## cadC (Transcriptional activator CadC) in Escherichia coli

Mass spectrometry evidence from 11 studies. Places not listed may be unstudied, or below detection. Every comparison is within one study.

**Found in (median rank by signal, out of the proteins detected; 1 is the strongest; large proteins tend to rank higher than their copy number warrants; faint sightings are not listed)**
- cultured cells; no. 1600 of 2500 (5 studies, 1100 to 1700)
- biofilm; no. 1600 of 2400 (1 study)

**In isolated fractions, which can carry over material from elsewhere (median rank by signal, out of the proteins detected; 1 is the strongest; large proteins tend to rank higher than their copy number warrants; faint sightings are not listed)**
- cultured cells, membrane vesicles, gradient fraction 4; no. 310 of 2000 (1 study)
- cultured cells, membrane vesicles, gradient fraction 5; no. 330 of 2000 (1 study)
- cultured cells, membrane vesicles, gradient fraction 6; no. 370 of 2000 (1 study)
- cultured cells, membrane vesicles, gradient fraction 3; no. 340 of 1600 (1 study)
- cultured cells, membranes; no. 440 of 2000 (1 study)
- cultured cells, membrane vesicles, gradient fraction 7; no. 460 of 2000 (1 study)
- cultured cells, membrane vesicles, gradient fraction 11; no. 520 of 1900 (1 study)

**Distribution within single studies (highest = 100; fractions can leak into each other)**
- fractions of cultured cells: membrane vesicles, gradient fraction 4 100, membrane vesicles, gradient fraction 5 87, membrane vesicles, gradient fraction 3 79, membrane vesicles, gradient fraction 6 71, down to membrane vesicles 37

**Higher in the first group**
- nitroxoline-resistant mutant M1 vs wild type, in Escherichia coli ATCC 25922 grown to early stationary phase in Mueller-Hinton broth: 1.8-fold (n=4)
- nitroxoline-resistant mutant M10 vs wild type, in Escherichia coli ATCC 25922 grown to early stationary phase in Mueller-Hinton broth: 2.1-fold (n=4)
- 5x rnpA49 amplification vs rnpA49 parent, both at 30 C, in Escherichia coli K-12 MG1655 cultures: 2-fold (n=2)
- 5x rnpA49 amplification vs rnpA49 parent, both at 40 C, in Escherichia coli K-12 MG1655 cultures: 1.8-fold (n=2)
- corramycin (0.125x MIC) vs DMSO, in Escherichia coli ATCC 25922 cells grown in LB to early stationary phase: 1.7-fold (n=4)

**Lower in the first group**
- aerobic vs anaerobic growth, wild type, in Escherichia coli K-12 MG1655 cells grown in MOPS glucose minimal medium: 2.2-fold (n=3)

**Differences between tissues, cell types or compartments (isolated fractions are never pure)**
- Tris/SDS-soluble fraction vs Tris-soluble fraction, in Escherichia coli K-12 MG1655 cells grown in LB to early stationary phase: quantified only in SDS-soluble (n=3)